# TOX high mobility group box family member 4 (TOX4) in Chlorocebus sabaeus

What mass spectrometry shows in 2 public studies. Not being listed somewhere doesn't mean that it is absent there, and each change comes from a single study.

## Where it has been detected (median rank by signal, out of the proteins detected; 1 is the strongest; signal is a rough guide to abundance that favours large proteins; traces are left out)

  Vero E6 cells [#2000 of 6100 (1 study)]
  Vero E6 cells (Chlorocebus sabaeus with Severe acute respiratory syndrome coronavirus 2) [#2100 of 6100 (1 study)]
  COS-7 cells [#3600 of 7900 (1 study)]